## Schizosaccharomyces pombe cao2 – Copper amine oxidase-like protein cao2

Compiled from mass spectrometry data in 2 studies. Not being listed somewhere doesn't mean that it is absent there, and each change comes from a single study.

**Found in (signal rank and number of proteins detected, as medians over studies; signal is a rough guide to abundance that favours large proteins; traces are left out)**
cultured cells; rank 2000 of 3600 (1 study)

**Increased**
Schizosaccharomyces pombe whole-cell lysates; phosphate-free medium for 4 h vs before starvation: 2.4-fold
Schizosaccharomyces pombe whole-cell lysates; phosphate-free medium for 8 h vs before starvation: 7.5-fold
Schizosaccharomyces pombe whole-cell lysates; phosphate-free medium for 12 h vs before starvation: 10-fold
Schizosaccharomyces pombe whole-cell lysates; phosphate-free medium for 24 h vs before starvation: 18-fold